Title: rlpA Endolytic peptidoglycan transglycosylase RlpA in Escherichia coli

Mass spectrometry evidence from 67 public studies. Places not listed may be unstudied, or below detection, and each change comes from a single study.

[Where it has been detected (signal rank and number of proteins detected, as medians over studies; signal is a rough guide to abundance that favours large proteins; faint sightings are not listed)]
  adhered cells; rank 590 of 1000 (1 study)
  cultured cells; rank 800 of 1900 (50 studies, middle half 640 to 990)
  biofilm; rank 950 of 2100 (2 studies, 820 to 1100)
  cultured cells (Escherichia coli with Escherichia phage hildybeyeler); rank 1200 of 2400 (1 study)
  cultured cells (Escherichia coli with Escherichia virus T7); rank 1500 of 2700 (1 study)
  SNU-C5 cells (Homo sapiens with Escherichia coli); rank 6200 of 9100 (1 study)

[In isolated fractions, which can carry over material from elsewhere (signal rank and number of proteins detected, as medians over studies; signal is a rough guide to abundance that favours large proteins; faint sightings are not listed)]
  cultured cells, outer membrane vesicles; rank 13 of 210 (1 study)
  cultured cells, extracellular vesicles; rank 62 of 660 (2 studies, 17 to 110)
  colony biofilm, outer membrane and extracellular matrix; rank 110 of 610 (1 study)
  cultured cells, membrane vesicles; rank 200 of 1500 (1 study)
  cultured cells, membrane vesicles, gradient fraction 10; rank 170 of 1100 (1 study)
  cultured cells, membrane vesicles, gradient fraction 8; rank 260 of 2000 (1 study)
  cultured cells, insoluble fraction; rank 270 of 2000 (2 studies, 220 to 320)
  cultured cells, membrane vesicles, gradient fraction 11; rank 360 of 1900 (1 study)
  cultured cells, Tris/Triton X-100-soluble fraction; rank 240 of 820 (1 study)
  cultured cells, membrane vesicles, gradient fraction 7; rank 380 of 2000 (1 study)
  cultured cells, membranes; rank 400 of 1600 (2 studies, 350 to 440)
  cultured cells, membrane vesicles, gradient fraction 6; rank 520 of 2000 (1 study)

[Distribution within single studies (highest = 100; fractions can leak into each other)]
  fractions of cultured cells: membrane vesicles 100, membrane vesicles, gradient fraction 8 96, membrane vesicles, gradient fraction 10 87, membrane vesicles, gradient fraction 11 65, down to membrane vesicles, gradient fraction 3 16
  fractions of cultured cells: Tris/Triton X-100-soluble fraction 100, Tris/SDS-soluble fraction 16

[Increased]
  Escherichia coli K-12 cells growing in LB; 90 min outgrowth vs stationary phase (0 min): 2.4x (n=2)
  Escherichia coli ATCC 25922 grown to early stationary phase in Mueller-Hinton broth; nitroxoline-resistant mutant M10 vs wild type: 2x (n=4)
  human SNU-C5 colorectal cancer cells; EPEC-1 TirAA infection (2 h) vs uninfected: 16x (n=2)

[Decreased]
  Escherichia coli W3110 Δrha cells carrying a rhamnose-inducible expression vector, grown in LB; periplasmic hGH production (DsbA signal peptide) vs empty vector: quantified only in empty vector (n=3)
  Escherichia coli W3110 Δrha cells carrying a rhamnose-inducible expression vector, grown in LB; periplasmic hGH production (OmpA signal peptide) vs empty vector: 1.8x (n=3)
  engineered formatotrophic Escherichia coli K4 strains carrying the mevalonate pathway plasmid; evolved K4Me1 vs K4e parental strain, during mevalonate production: 2.1x (n=4)
  engineered formatotrophic Escherichia coli K4 strains carrying the mevalonate pathway plasmid; evolved K4Me2 vs K4e parental strain, during mevalonate production: 3.1x (n=4)
  soluble fraction of E. coli delta metC cells grown in minimal medium to stationary phase; Resc4 expression vs natural metC expression: 2.2x (n=3)

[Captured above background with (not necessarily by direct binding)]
  anti-FLAG pull-downs from Escherichia coli K12 lysate with TEV elution; RpoB-SPA pull-down vs untagged K12 mock pull-down: 2.1x (n=3, technical repeats)
  pull-downs from Escherichia coli MG1655 lysate with immobilized DXPS-ABP 1 adducts; DXPS-ABP 1 adduct pull-down vs biotin control: 2.7x (n=3, technical repeats)

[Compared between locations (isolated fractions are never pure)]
  Escherichia coli K-12 MG1655 cells grown in LB to early stationary phase; Tris/Triton X-100-soluble fraction vs Tris-soluble fraction: quantified only in Triton-soluble (n=3)
  Escherichia coli cultured cells; outer membrane vesicles vs parent whole bacteria: 59x higher (n=3)